Pipox, Peroxisomal sarcosine oxidase in Mus musculus

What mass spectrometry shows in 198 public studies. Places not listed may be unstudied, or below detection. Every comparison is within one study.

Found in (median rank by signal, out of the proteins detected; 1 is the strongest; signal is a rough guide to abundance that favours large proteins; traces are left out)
* kidney tubules; #180 of 6100 (2 studies, 150 to 210)
* kidney; #200 of 4600 (29 studies, middle half 150 to 290)
* primary hepatocytes; #290 of 4900 (2 studies, 220 to 360)
* hepatocytes; #310 of 5300 (4 studies, 150 to 1100)
* liver; #410 of 4400 (98 studies, middle half 320 to 500)
* kidney (Mus musculus with Mouse kidney parvovirus); #440 of 2100 (1 study)
* urine; #490 of 2000 (1 study)
* glomeruli; #1300 of 9700 (1 study)
* glomerulus; #920 of 4200 (5 studies, 880 to 2800)
* kidney cortex; #620 of 1700 (2 studies, 180 to 1100)
* gastruloids; #1200 of 5000 (1 study)
* small intestine epithelium; #1100 of 4200 (2 studies, 750 to 1500)
* pluripotent stem cells; #1500 of 7000 (1 study)
* fetal liver HSPCs; #1200 of 3300 (1 study)
* neural stem cells; #1400 of 3600 (2 studies, 900 to 1900)
* retinal progenitor cells; #1600 of 4700 (1 study)
* kidney glomerulus; #2300 of 8800 (1 study)
* spinal cord neural stem cells; #1900 of 5400 (1 study)
* renal proximal tubule cells; #1200 of 2000 (1 study)
* embryonic stem cells; #2000 of 5000 (24 studies, middle half 1600 to 2600)
* spinal cord stem cell cultures; #2000 of 4900 (1 study)
* intestine; #2700 of 7600 (3 studies, 1600 to 3800)
* small intestine; #2600 of 6900 (1 study)
* CGR8 cells; #2400 of 6000 (1 study)
* reprogrammed hepatocytes; #2000 of 3800 (1 study)
* jejunum; #3100 of 5400 (3 studies, 930 to 3300)
* pancreatic epithelial cells; #3200 of 5400 (1 study)
* quadriceps muscle; #2800 of 4000 (1 study)
* liver sinusoidal endothelial cells; #4100 of 6500 (1 study)
* ileum; #4200 of 6100 (1 study)
* astrocytes; #4600 of 6800 (2 studies, 4100 to 5000)
* subcutaneous adipose tissue; #5200 of 8700 (1 study)
* hippocampus; #4600 of 6800 (1 study)

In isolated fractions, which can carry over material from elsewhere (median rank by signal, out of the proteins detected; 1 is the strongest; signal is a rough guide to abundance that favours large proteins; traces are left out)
* liver, nuclear extract; #180 of 6500 (1 study)
* kidney, nuclear extract; #200 of 7200 (1 study)
* liver, mitochondria; #130 of 1800 (8 studies, middle half 67 to 160)
* liver, cytoplasm; #260 of 6600 (1 study)
* primary hepatocytes, insoluble fraction; #170 of 2200 (1 study)
* kidney, extracted fraction; #330 of 2300 (1 study)
* kidney, mitochondria; #300 of 1600 (1 study)
* kidney tubular epithelial cells, mitochondria; #310 of 1400 (1 study)
* liver, extracellular matrix; #510 of 2800 (1 study)
* liver, membranes; #570 of 3500 (1 study)
* liver, post-nuclear supernatant; #800 of 3800 (1 study)
* stem cells, chromatin; #1000 of 4300 (1 study)

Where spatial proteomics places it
* peroxisome; E14TG2a cells

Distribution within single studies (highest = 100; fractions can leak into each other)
* heart 100, liver 94, lung 86, kidney 73, down to spleen 33
* kidney 100, liver 36, brain 9
* kidney 100
* kidney 100, liver 42, brain 9
* kidney 100, liver 34, small intestine 2, brain 1

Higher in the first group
* female 1.8 XX mouse embryonic stem cells | XO vs XX wild type | 1.9-fold (n=6)
* mouse embryonic stem cell-derived gastruloids | 48 h vs 0 h | 1.7-fold (n=3)
* mini-gut organoids grown from mouse Lgr5+ intestinal stem cells in Matrigel | differentiated enterocyte-like state (Wnt inhibition with IWP-2) vs crypt-like state (Wnt stimulation with CHIR99021) | 9.6-fold (n=3)
* mini-gut organoids grown in Matrigel from mouse Lgr5+ intestinal stem cells | differentiated (Wnt inhibition, IWP-2) vs crypt-like (Wnt stimulation, CHIR99021) | 10-fold (n=3)
* small intestinal organoids from VillinCreER T2 Cdk8 flox/flox Cdk19 knockout mice | 4-OHT-induced Cdk8 deletion (Cdk8/19 knockout) vs ethanol vehicle | 1.5-fold (n=3)
* kidney lysosomal fractions of mice | AEP knockout vs wild type | 3.3-fold (n=3)
* kidney of C57BL/6J mice | 4 weeks vs 1 week of age | 4-fold (n=10)
* liver of male C57BL/6 mice | NPLC0393 vs no NPLC0393, both with CCl4 | 1.4-fold (n=3)
* cytoplasmic fraction of livers from 3-month-old C57BL/6 mice | p62 T352A knock-in vs p62 wild type, both with hepatocyte Atg7 knockout | 1.6-fold
* cytoplasmic fraction of livers from 3-month-old C57BL/6 mice | hepatocyte Atg7 knockout with p62 T352A vs control | 1.6-fold
* primary hepatocytes isolated from liver of adult male C57BL/6NTac mice and 2D-cultured vs liver of adult male C57BL/6NTac mice | 24 h 2D culture of primary hepatocytes vs whole liver | 4.9-fold (n=8)

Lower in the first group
* duodenum of adult MCPT5WT x ST2f/f littermate control mice | Hpb infection (day 14) vs naive, in control mice | 3.5-fold (n=4)
* duodenum of adult MCPT5Cre x ST2f/f mast cell ST2 conditional knockout mice | Hpb infection (day 14) vs naive, in mast cell ST2 cKO mice | 3.6-fold (n=4)
* mouse E14Tg2a embryonic stem cells | serum/LIF steady state vs 2iL ground state | 2.5-fold (n=3)
* mouse embryonic stem cell-derived gastruloids | 72 h vs 0 h | 1.6-fold (n=3)
* mouse embryonic stem cell-derived gastruloids | 96 h vs 0 h | 2.3-fold (n=3)
* mouse embryonic stem cell-derived gastruloids | 120 h vs 0 h | 3.5-fold (n=3)
* kidney of adult mice | unilateral ureteral obstruction vs sham operation | 4.9-fold (n=5)
* mitochondria isolated from liver of adult C3H/HeJ mice | DEN-induced tumor vs saline-treated liver | 2.3-fold (n=8)
* liver of BALB/c nude mice | SEKI melanoma xenograft cachexia vs tumour-free controls, females | 1.3-fold (n=2)
* liver of mice | CDAHFD vs regular chow | 1.6-fold (n=6)
* liver of mice | liver-specific Lonp1 knockout vs wild type | 2.5-fold (n=3)
* liver of adult male CD2F1 mice | C26 tumour-bearing cachexia vs PBS control, both vehicle-treated | 1.5-fold (n=4)

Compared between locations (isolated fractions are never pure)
* FACS-sorted cells from mouse embryonic stem cell-derived gastruloids | BFP-positive vs reporter-negative cells | 1.9-fold higher (n=3)
* Mus musculus | heart vs skeletal muscle | 1.6-fold higher (n=4)
* Mus musculus | kidney vs brain | 11-fold higher (n=2)
* Mus musculus nuclear extract | kidney vs liver, ZT7 | 1.9-fold higher (n=3)
* Mus musculus | liver vs brain | 4.1-fold higher (n=2)
* Mus musculus liver | pericentric heterochromatin vs whole nuclei, liver | quantified only in liver nuclei (n=3)
* Mus musculus | liver vs brain | 4.8-fold higher (n=2)
* Mus musculus | lung vs kidney | quantified only in kidney (n=3)
* Mus musculus membranes | lung vs liver | quantified only in Liver untreated (n=3)
* Mus musculus nuclear extract | lung vs liver, ZT10 | quantified only in Liver ZT10 (n=3)